# DNA-directed RNA polymerase omega chain (rpoZ), Salmonella enterica

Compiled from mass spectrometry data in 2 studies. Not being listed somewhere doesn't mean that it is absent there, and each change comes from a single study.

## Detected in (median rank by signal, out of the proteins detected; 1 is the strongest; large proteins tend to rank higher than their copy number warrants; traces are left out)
cultured cells | #460 of 1600 (2 studies, 210 to 720)

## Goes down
1 mM indole vs mock [Salmonella enterica serovar Typhimurium SL1344 cultures grown in LB 0.3 M NaCl for 4 h]: 1.4× (n=4)
1 mM 6-methylindole vs mock [Salmonella enterica serovar Typhimurium SL1344 cultures grown in LB 0.3 M NaCl for 4 h]: 1.3× (n=4)
0.25 mM 7-methylindole vs mock [Salmonella enterica serovar Typhimurium SL1344 cultures grown in LB 0.3 M NaCl for 4 h]: 1.4× (n=4)